Background proteins pelleting from Xenopus laevis egg extract without added chromatin [1-124 of 499]

Xenopus laevis egg extract was put through the chromatin pelleting procedure with no sperm chromatin added. The proteins recovered show what sediments non-specifically from the extract, and serve as the background for chromatin-bound protein measurements.

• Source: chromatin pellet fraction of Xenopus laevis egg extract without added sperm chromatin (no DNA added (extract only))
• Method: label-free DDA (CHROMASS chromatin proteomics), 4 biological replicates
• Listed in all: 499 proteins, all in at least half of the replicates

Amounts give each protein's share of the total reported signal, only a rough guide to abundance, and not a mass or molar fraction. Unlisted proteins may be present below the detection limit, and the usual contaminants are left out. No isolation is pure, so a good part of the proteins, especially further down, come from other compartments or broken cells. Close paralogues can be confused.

{"Rank": 1, "Gene": "actg1", "Accession": "A2BDB0", "Protein": "Actin, cytoplasmic 2", "Amount (ppm)": 170000, "Found in": "4/4"}
{"Rank": 2, "Gene": "fbl.L", "Accession": "A0A8J0T448", "Protein": "rRNA 2-O-methyltransferase fibrillarin-like", "Amount (ppm)": 78000, "Found in": "4/4"}
{"Rank": 3, "Gene": "LOC108699999", "Accession": "A0A8J1LP45", "Protein": "filamin-A isoform X3", "Amount (ppm)": 66000, "Found in": "4/4"}
{"Rank": 4, "Gene": "nop56", "Accession": "Q90W60", "Protein": "XNop56 protein", "Amount (ppm)": 58000, "Found in": "4/4"}
{"Rank": 5, "Gene": "LOC733436", "Accession": "Q2VPE9", "Protein": "LOC733436 protein", "Amount (ppm)": 55000, "Found in": "4/4"}
{"Rank": 6, "Gene": "npm2.S", "Accession": "A0A8J0UP71", "Protein": "nucleoplasmin-like isoform X2", "Amount (ppm)": 44000, "Found in": "4/4"}
{"Rank": 7, "Gene": "LOC397919", "Accession": "B7ZR96", "Protein": "Nucleolin", "Amount (ppm)": 42000, "Found in": "4/4"}
{"Rank": 8, "Gene": "snu13", "Accession": "Q5XH16", "Protein": "NHP2-like protein 1", "Amount (ppm)": 31000, "Found in": "4/4"}
{"Rank": 9, "Gene": "MGC78950", "Accession": "Q6DEC4", "Protein": "MGC78950 protein", "Amount (ppm)": 31000, "Found in": "4/4"}
{"Rank": 10, "Gene": "xNopp180", "Accession": "Q6GP20", "Protein": "XNopp180 protein", "Amount (ppm)": 28000, "Found in": "4/4"}
{"Rank": 11, "Gene": "npm2", "Accession": "P05221", "Protein": "Nucleoplasmin", "Amount (ppm)": 19000, "Found in": "4/4"}
{"Rank": 12, "Gene": "top2a", "Accession": "Q6INT0", "Protein": "DNA topoisomerase 2", "Amount (ppm)": 13000, "Found in": "4/4"}
{"Rank": 13, "Gene": "LOC108714167", "Accession": "A0A8J1MWG9", "Protein": "anillin-like isoform X7", "Amount (ppm)": 12000, "Found in": "4/4"}
{"Rank": 14, "Gene": "gar1.S", "Accession": "A0A1L8HLZ2", "Protein": "H/ACA ribonucleoprotein complex subunit", "Amount (ppm)": 10000, "Found in": "4/4"}
{"Rank": 15, "Gene": "ubb", "Accession": "P62972", "Protein": "Polyubiquitin", "Amount (ppm)": 9900, "Found in": "4/4"}
{"Rank": 16, "Gene": "pcna", "Accession": "P18248", "Protein": "Proliferating cell nuclear antigen", "Amount (ppm)": 9100, "Found in": "4/4"}
{"Rank": 17, "Gene": "kpna7", "Accession": "Q4QR45", "Protein": "Importin subunit alpha", "Amount (ppm)": 8700, "Found in": "4/4"}
{"Rank": 18, "Gene": "hspa8", "Accession": "Q7ZTK6", "Protein": "MGC53952 protein", "Amount (ppm)": 7900, "Found in": "4/4"}
{"Rank": 19, "Gene": "nhp2.S", "Accession": "A0A1L8GUY5", "Protein": "Ribonucloprotein", "Amount (ppm)": 7200, "Found in": "4/4"}
{"Rank": 20, "Gene": "npat.S", "Accession": "A0A8J1MCN8", "Protein": "protein NPAT isoform X1", "Amount (ppm)": 7000, "Found in": "4/4"}
{"Rank": 21, "Gene": "eno1", "Accession": "A0A1L8FLY7", "Protein": "Phosphopyruvate hydratase", "Amount (ppm)": 7000, "Found in": "4/4"}
{"Rank": 22, "Gene": "nolc1", "Accession": "Q91803", "Protein": "Nucleolar phosphoprotein", "Amount (ppm)": 6200, "Found in": "4/4"}
{"Rank": 23, "Gene": "LOC108717969", "Accession": "A0A8J0VFB5", "Protein": "CASP8-associated protein 2 isoform X5", "Amount (ppm)": 6200, "Found in": "4/4"}
{"Rank": 24, "Gene": "tpi1.L", "Accession": "A0A1L8FIG2", "Protein": "Triosephosphate isomerase", "Amount (ppm)": 6200, "Found in": "4/4"}
{"Rank": 25, "Gene": "nop10", "Accession": "A0A8J0V0P5", "Protein": "Nucleolar protein 10", "Amount (ppm)": 5700, "Found in": "4/4"}
{"Rank": 26, "Gene": "act2/act3/actc1", "Accession": "P10995", "Protein": "Actin, alpha skeletal muscle 2", "Amount (ppm)": 5700, "Found in": "4/4"}
{"Rank": 27, "Gene": "LOC108705838", "Accession": "A0A8J1LRS0", "Protein": "Small ubiquitin-related modifier", "Amount (ppm)": 5700, "Found in": "4/4"}
{"Rank": 28, "Gene": "cse1l.S", "Accession": "A0A1L8ELC5", "Protein": "Exportin-2", "Amount (ppm)": 5300, "Found in": "3/4"}
{"Rank": 29, "Gene": "LOC100037080", "Accession": "A2BDA2", "Protein": "40S ribosomal protein SA", "Amount (ppm)": 5100, "Found in": "4/4"}
{"Rank": 30, "Gene": "eef1a-o1", "Accession": "P17508", "Protein": "Elongation factor 1-alpha, oocyte form", "Amount (ppm)": 4600, "Found in": "4/4"}
{"Rank": 31, "Gene": "LOC398558", "Accession": "A0A8J0U0R3", "Protein": "LOC398558 protein", "Amount (ppm)": 4400, "Found in": "4/4"}
{"Rank": 32, "Gene": "calm2-b/calm2-a/calm1", "Accession": "P0DP35", "Protein": "Calmodulin-2 B", "Amount (ppm)": 4400, "Found in": "4/4"}
{"Rank": 33, "Gene": "LOC108704467", "Accession": "A0A8J1LK51", "Protein": "filamin-A isoform X4", "Amount (ppm)": 4400, "Found in": "4/4"}
{"Rank": 34, "Gene": "coil", "Accession": "Q09003", "Protein": "Coilin", "Amount (ppm)": 4000, "Found in": "4/4"}
{"Rank": 35, "Gene": "orc2", "Accession": "Q91628", "Protein": "Origin recognition complex subunit 2", "Amount (ppm)": 4000, "Found in": "2/4"}
{"Rank": 36, "Gene": "sub1", "Accession": "Q6NTX9", "Protein": "Activated RNA polymerase II transcriptional coactivator p15", "Amount (ppm)": 3400, "Found in": "4/4"}
{"Rank": 37, "Gene": "nhp2l1", "Accession": "Q7ZWY8", "Protein": "Ribonucloprotein", "Amount (ppm)": 3400, "Found in": "4/4"}
{"Rank": 38, "Gene": "rbbp7", "Accession": "Q8AVH1", "Protein": "Histone-binding protein RBBP7", "Amount (ppm)": 3200, "Found in": "4/4"}
{"Rank": 39, "Gene": "ssrp1", "Accession": "Q9W602", "Protein": "FACT complex subunit SSRP1", "Amount (ppm)": 3100, "Found in": "4/4"}
{"Rank": 40, "Gene": "sumo2-a/sumo2-b", "Accession": "Q7ZTK7", "Protein": "Small ubiquitin-related modifier 2-A", "Amount (ppm)": 3000, "Found in": "4/4"}
{"Rank": 41, "Gene": "ell2.L", "Accession": "A0A1L8I1T9", "Protein": "RNA polymerase II elongation factor ELL2", "Amount (ppm)": 2900, "Found in": "4/4"}
{"Rank": 42, "Gene": "tubb4b.S", "Accession": "Q7ZY50", "Protein": "Tubulin beta chain", "Amount (ppm)": 2900, "Found in": "4/4"}
{"Rank": 43, "Gene": "gapdh", "Accession": "Q8AY70", "Protein": "Glyceraldehyde-3-phosphate dehydrogenase", "Amount (ppm)": 2700, "Found in": "4/4"}
{"Rank": 44, "Gene": "ncl", "Accession": "P20397", "Protein": "Nucleolin", "Amount (ppm)": 2700, "Found in": "4/4"}
{"Rank": 45, "Gene": "MGC82602", "Accession": "Q6GPU5", "Protein": "MGC82602 protein", "Amount (ppm)": 2700, "Found in": "4/4"}
{"Rank": 46, "Gene": "rpa1", "Accession": "Q01588", "Protein": "Replication protein A 70 kDa DNA-binding subunit", "Amount (ppm)": 2600, "Found in": "4/4"}
{"Rank": 47, "Gene": "set", "Accession": "A0A8J1LEH3", "Protein": "SET nuclear proto-oncogene L homeolog isoform X1", "Amount (ppm)": 2500, "Found in": "4/4"}
{"Rank": 48, "Gene": "ldhb/ldhc/ldha", "Accession": "P42119", "Protein": "L-lactate dehydrogenase B chain", "Amount (ppm)": 2500, "Found in": "4/4"}
{"Rank": 49, "Gene": "vcp", "Accession": "P23787", "Protein": "Transitional endoplasmic reticulum ATPase", "Amount (ppm)": 2500, "Found in": "4/4"}
{"Rank": 50, "Gene": "LOC108704179", "Accession": "A0A8J1LYG4", "Protein": "Serine/threonine-protein phosphatase", "Amount (ppm)": 2400, "Found in": "4/4"}
{"Rank": 51, "Gene": "aldoa", "Accession": "O12975", "Protein": "Fructose-bisphosphate aldolase", "Amount (ppm)": 2300, "Found in": "4/4"}
{"Rank": 52, "Gene": "msh6", "Accession": "Q5FWN5", "Protein": "DNA mismatch repair protein", "Amount (ppm)": 2300, "Found in": "4/4"}
{"Rank": 53, "Gene": "rpl11", "Accession": "A0A310UEC1", "Protein": "60S ribosomal protein L11", "Amount (ppm)": 2300, "Found in": "4/4"}
{"Rank": 54, "Gene": "ran", "Accession": "P52301", "Protein": "GTP-binding nuclear protein Ran", "Amount (ppm)": 2200, "Found in": "4/4"}
{"Rank": 55, "Gene": "pkm.L", "Accession": "A0A1L8H000", "Protein": "Pyruvate kinase", "Amount (ppm)": 2100, "Found in": "4/4"}
{"Rank": 56, "Gene": "LOC397931", "Accession": "Q5U4V6", "Protein": "Tubulin alpha chain", "Amount (ppm)": 2100, "Found in": "4/4"}
{"Rank": 57, "Gene": "LOC108716102", "Accession": "A0A8J1KMK0", "Protein": "heat shock protein HSP 90-beta isoform X1", "Amount (ppm)": 2000, "Found in": "4/4"}
{"Rank": 58, "Gene": "dynll1", "Accession": "Q6GPR8", "Protein": "Dynein light chain", "Amount (ppm)": 2000, "Found in": "4/4"}
{"Rank": 59, "Gene": "krt8.1.L", "Accession": "A0A1L8HIP9", "Protein": "keratin, type II cytoskeletal 8-like", "Amount (ppm)": 2000, "Found in": "4/4"}
{"Rank": 60, "Gene": "kpna2.L", "Accession": "Q7ZYI0", "Protein": "Importin subunit alpha", "Amount (ppm)": 1900, "Found in": "4/4"}
{"Rank": 61, "Gene": "LOC108705669", "Accession": "P62799", "Protein": "Histone H4", "Amount (ppm)": 1900, "Found in": "4/4"}
{"Rank": 62, "Gene": "nme2", "Accession": "P70010", "Protein": "Nucleoside diphosphate kinase A1", "Amount (ppm)": 1900, "Found in": "4/4"}
{"Rank": 63, "Gene": "eaf2", "Accession": "Q6PAG5", "Protein": "ELL associated factor 2 L homeolog", "Amount (ppm)": 1800, "Found in": "4/4"}
{"Rank": 64, "Gene": "MGC132155", "Accession": "Q2VPH0", "Protein": "MGC132155 protein", "Amount (ppm)": 1800, "Found in": "4/4"}
{"Rank": 65, "Gene": "lmnb3.L", "Accession": "P10999", "Protein": "Lamin-B3", "Amount (ppm)": 1700, "Found in": "4/4"}
{"Rank": 66, "Gene": "fen1-a", "Accession": "P70040", "Protein": "Flap endonuclease 1-A", "Amount (ppm)": 1600, "Found in": "3/4"}
{"Rank": 67, "Gene": "pgk1", "Accession": "Q6DD48", "Protein": "Phosphoglycerate kinase", "Amount (ppm)": 1600, "Found in": "4/4"}
{"Rank": 68, "Gene": "pold1.L", "Accession": "A0A1L8FNR6", "Protein": "DNA polymerase", "Amount (ppm)": 1600, "Found in": "4/4"}
{"Rank": 69, "Gene": "hba-l5", "Accession": "Q6GPP8", "Protein": "MGC82702 protein", "Amount (ppm)": 1600, "Found in": "4/4"}
{"Rank": 70, "Gene": "supt16h", "Accession": "Q9W603", "Protein": "FACT complex subunit SPT16", "Amount (ppm)": 1500, "Found in": "4/4"}
{"Rank": 71, "Gene": "dhx15.S", "Accession": "A0A1L8HKX4", "Protein": "RNA helicase", "Amount (ppm)": 1500, "Found in": "4/4"}
{"Rank": 72, "Gene": "rpa3", "Accession": "Q5U510", "Protein": "LOC495401 protein", "Amount (ppm)": 1500, "Found in": "4/4"}
{"Rank": 73, "Gene": "msh2.L", "Accession": "A0A1L8G6D6", "Protein": "DNA mismatch repair protein", "Amount (ppm)": 1400, "Found in": "4/4"}
{"Rank": 74, "Gene": "cirbp-b", "Accession": "Q9DED4", "Protein": "Cold-inducible RNA-binding protein B", "Amount (ppm)": 1400, "Found in": "4/4"}
{"Rank": 75, "Gene": "cyp", "Accession": "Q8AVP8", "Protein": "Peptidyl-prolyl cis-trans isomerase", "Amount (ppm)": 1400, "Found in": "4/4"}
{"Rank": 76, "Gene": "MGC82636", "Accession": "Q6GPT0", "Protein": "Fatty acid-binding protein, adipocyte", "Amount (ppm)": 1400, "Found in": "4/4"}
{"Rank": 77, "Gene": "rpl10a", "Accession": "Q7ZYS8", "Protein": "Large ribosomal subunit protein uL1", "Amount (ppm)": 1400, "Found in": "4/4"}
{"Rank": 78, "Gene": "psma1", "Accession": "Q58E21", "Protein": "Proteasome subunit alpha type", "Amount (ppm)": 1400, "Found in": "4/4"}
{"Rank": 79, "Gene": "LOC108695985", "Accession": "A0A1L8FHZ8", "Protein": "trypsin", "Amount (ppm)": 1300, "Found in": "3/4"}
{"Rank": 80, "Gene": "npm1", "Accession": "P07222", "Protein": "Nucleophosmin", "Amount (ppm)": 1300, "Found in": "4/4"}
{"Rank": 81, "Gene": "rps4", "Accession": "P49401", "Protein": "Small ribosomal subunit protein eS4", "Amount (ppm)": 1300, "Found in": "4/4"}
{"Rank": 82, "Gene": "krt19", "Accession": "Q6IRP5", "Protein": "MGC83069 protein", "Amount (ppm)": 1300, "Found in": "4/4"}
{"Rank": 83, "Gene": "pclaf.L", "Accession": "A0A1L8H048", "Protein": "PCNA-associated factor", "Amount (ppm)": 1300, "Found in": "4/4"}
{"Rank": 84, "Gene": "fbl", "Accession": "P22232", "Protein": "rRNA 2'-O-methyltransferase fibrillarin", "Amount (ppm)": 1200, "Found in": "4/4"}
{"Rank": 85, "Gene": "actb", "Accession": "O93400", "Protein": "Actin, cytoplasmic 1", "Amount (ppm)": 1100, "Found in": "4/4"}
{"Rank": 86, "Gene": "PRDX2", "Accession": "G3GBS3", "Protein": "Peroxiredoxin 2", "Amount (ppm)": 1100, "Found in": "4/4"}
{"Rank": 87, "Gene": "Rif1", "Accession": "A0A8J1LVK0", "Protein": "replication timing regulatory factor 1 S homeolog isoform X2", "Amount (ppm)": 1100, "Found in": "4/4"}
{"Rank": 88, "Gene": "cfl1-b", "Accession": "P45593", "Protein": "Cofilin-1-B", "Amount (ppm)": 1100, "Found in": "4/4"}
{"Rank": 89, "Gene": "LOC100101274", "Accession": "Q5U4L0", "Protein": "LOC100101274 protein", "Amount (ppm)": 1100, "Found in": "4/4"}
{"Rank": 90, "Gene": "sod1-b", "Accession": "P15107", "Protein": "Superoxide dismutase [Cu-Zn] B", "Amount (ppm)": 1100, "Found in": "4/4"}
{"Rank": 91, "Gene": "NO29", "Accession": "O42584", "Protein": "Nucleoplasmin-like protein NO29", "Amount (ppm)": 1100, "Found in": "3/4"}
{"Rank": 92, "Gene": "rpa2-a", "Accession": "Q6IP18", "Protein": "Replication protein A 32 kDa subunit-A", "Amount (ppm)": 1000, "Found in": "4/4"}
{"Rank": 93, "Gene": "ddx21-b", "Accession": "Q9DF36", "Protein": "Nucleolar RNA helicase 2-B", "Amount (ppm)": 1000, "Found in": "4/4"}
{"Rank": 94, "Gene": "flnb.L", "Accession": "A0A8J0U906", "Protein": "filamin-B isoform X4", "Amount (ppm)": 1000, "Found in": "4/4"}
{"Rank": 95, "Gene": "LOC108698272", "Accession": "A0A8J0TIV1", "Protein": "thymosin beta-4", "Amount (ppm)": 1000, "Found in": "4/4"}
{"Rank": 96, "Gene": "tpi1", "Accession": "Q7ZWN5", "Protein": "Triosephosphate isomerase", "Amount (ppm)": 1000, "Found in": "4/4"}
{"Rank": 97, "Gene": "ywhae", "Accession": "O57468", "Protein": "14-3-3 protein epsilon", "Amount (ppm)": 1000, "Found in": "4/4"}
{"Rank": 98, "Gene": "H2B", "Accession": "P02281", "Protein": "Histone H2B 1.1", "Amount (ppm)": 1000, "Found in": "4/4"}
{"Rank": 99, "Gene": "psma3", "Accession": "Q8AVD2", "Protein": "Proteasome subunit alpha type", "Amount (ppm)": 970, "Found in": "4/4"}
{"Rank": 100, "Gene": "N1", "Accession": "P06180", "Protein": "Histone-binding protein N1/N2", "Amount (ppm)": 970, "Found in": "4/4"}
{"Rank": 101, "Gene": "dsp.L", "Accession": "A0A8J0VP13", "Protein": "desmoplakin isoform X1", "Amount (ppm)": 950, "Found in": "4/4"}
{"Rank": 102, "Gene": "rpl19", "Accession": "Q7ZYS1", "Protein": "Large ribosomal subunit protein eL19", "Amount (ppm)": 920, "Found in": "4/4"}
{"Rank": 103, "Gene": "mdh1.L", "Accession": "A0A1L8G769", "Protein": "Malate dehydrogenase", "Amount (ppm)": 890, "Found in": "4/4"}
{"Rank": 104, "Gene": "pold3", "Accession": "Q76LD3", "Protein": "DNA polymerase delta subunit 3", "Amount (ppm)": 880, "Found in": "3/4"}
{"Rank": 105, "Gene": "rpa2-b", "Accession": "A1L2H9", "Protein": "Replication protein A 32 kDa subunit-B", "Amount (ppm)": 880, "Found in": "4/4"}
{"Rank": 106, "Gene": "rpl26.L", "Accession": "Q6DJQ0", "Protein": "60S ribosomal protein L26", "Amount (ppm)": 860, "Found in": "4/4"}
{"Rank": 107, "Gene": "lig1.L", "Accession": "A0A8J0T5Y8", "Protein": "DNA ligase", "Amount (ppm)": 840, "Found in": "4/4"}
{"Rank": 108, "Gene": "brwd3.L", "Accession": "A0A1L8F7R5", "Protein": "bromodomain and WD repeat-containing protein 3 isoform X2", "Amount (ppm)": 840, "Found in": "2/4"}
{"Rank": 109, "Gene": "srsf2", "Accession": "Q7ZX57", "Protein": "Serine/arginine-rich splicing factor 2", "Amount (ppm)": 820, "Found in": "4/4"}
{"Rank": 110, "Gene": "rpl3", "Accession": "Q7ZYR1", "Protein": "Rpl3-prov protein", "Amount (ppm)": 820, "Found in": "4/4"}
{"Rank": 111, "Gene": "sod1-a", "Accession": "P13926", "Protein": "Superoxide dismutase [Cu-Zn] A", "Amount (ppm)": 800, "Found in": "4/4"}
{"Rank": 112, "Gene": "LOC446289", "Accession": "Q8AVP6", "Protein": "Gnb2l1-prov protein", "Amount (ppm)": 790, "Found in": "4/4"}
{"Rank": 113, "Gene": "ddx5", "Accession": "Q9I8S3", "Protein": "Probable ATP-dependent RNA helicase DDX5", "Amount (ppm)": 790, "Found in": "4/4"}
{"Rank": 114, "Gene": "uhrf1", "Accession": "B6CHA3", "Protein": "E3 ubiquitin-protein ligase UHRF1", "Amount (ppm)": 790, "Found in": "4/4"}
{"Rank": 115, "Gene": "stmn1-a", "Accession": "Q09006", "Protein": "Stathmin-1-A", "Amount (ppm)": 770, "Found in": "4/4"}
{"Rank": 116, "Gene": "pold2", "Accession": "O93610", "Protein": "DNA polymerase delta subunit 2", "Amount (ppm)": 770, "Found in": "3/4"}
{"Rank": 117, "Gene": "wdhd1", "Accession": "Q2TAV8", "Protein": "WD repeat and HMG-box DNA-binding protein 1", "Amount (ppm)": 760, "Found in": "3/4"}
{"Rank": 118, "Gene": "eef1g-a", "Accession": "P26642", "Protein": "Elongation factor 1-gamma-A", "Amount (ppm)": 750, "Found in": "4/4"}
{"Rank": 119, "Gene": "psma5", "Accession": "A0A8J0U5J3", "Protein": "Proteasome subunit alpha type", "Amount (ppm)": 750, "Found in": "4/4"}
{"Rank": 120, "Gene": "psma7-b/psma7-a", "Accession": "Q9PVQ1", "Protein": "Proteasome subunit alpha type-7-B", "Amount (ppm)": 750, "Found in": "4/4"}
{"Rank": 121, "Gene": "gpi.L", "Accession": "A0A1L8GL32", "Protein": "Glucose-6-phosphate isomerase", "Amount (ppm)": 730, "Found in": "4/4"}
{"Rank": 122, "Gene": "rpl23a", "Accession": "Q66KX3", "Protein": "60S ribosomal protein L23a", "Amount (ppm)": 720, "Found in": "4/4"}
{"Rank": 123, "Gene": "rps3-a/rps3-b", "Accession": "P02350", "Protein": "Small ribosomal subunit protein uS3A", "Amount (ppm)": 720, "Found in": "3/4"}
{"Rank": 124, "Gene": "rplp0", "Accession": "A0A1L8I062", "Protein": "60S acidic ribosomal protein P0", "Amount (ppm)": 710, "Found in": "4/4"}

Cytoplasmic actin and filamin dominate, together with nucleolar and small nucleolar ribonucleoprotein components: fibrillarin, NOP56, nucleolin, NOPP180, GAR1, NHP2 and NOP10. Coilin is also present. These likely reflect particulate and cytoskeletal material that sediments without DNA, not genuine chromatin binding.